## SPCS2 – Signal peptidase complex subunit 2 in Bos taurus

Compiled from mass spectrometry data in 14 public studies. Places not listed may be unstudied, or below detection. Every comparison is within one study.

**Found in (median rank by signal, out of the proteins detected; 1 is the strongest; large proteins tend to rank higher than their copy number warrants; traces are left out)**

• granulosa cells: #380 of 4100 (1 study)
• myoblasts: #580 of 4800 (1 study)
• anterior pituitary: #850 of 3800 (1 study)
• cumulus cells: #660 of 2100 (1 study)
• milk somatic cells: #700 of 1500 (1 study)
• sperm: #970 of 2500 (1 study)
• kidney: #1600 of 5200 (1 study)
• blastocyst: #1100 of 2300 (1 study)
• corpus luteum: #1100 of 1700 (1 study)
• arcuate nucleus: #1800 of 4300 (1 study)
• rumen epithelium: #1600 of 3000 (1 study)
• peripheral blood lymphocytes: #1300 of 1900 (1 study)
• testis: #2100 of 4400 (1 study)
• MDBK cells (Bos taurus with Caprine alphaherpesvirus 1): #1900 of 3100 (1 study)
• MDBK cells: #1900 of 3100 (1 study)